**Lrrcc1 Leucine-rich repeat and coiled-coil centrosomal protein 1, Rattus norvegicus**

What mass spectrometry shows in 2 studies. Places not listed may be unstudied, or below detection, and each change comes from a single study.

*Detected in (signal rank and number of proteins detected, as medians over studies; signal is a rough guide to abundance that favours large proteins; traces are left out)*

heart primordium: no. 3700 of 7200 (1 study)
primitive heart tube: no. 5000 of 7100 (1 study)

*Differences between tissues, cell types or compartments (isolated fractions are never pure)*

Rattus norvegicus INS-1E cells; nucleus vs total lysate: 6-fold higher (n=3)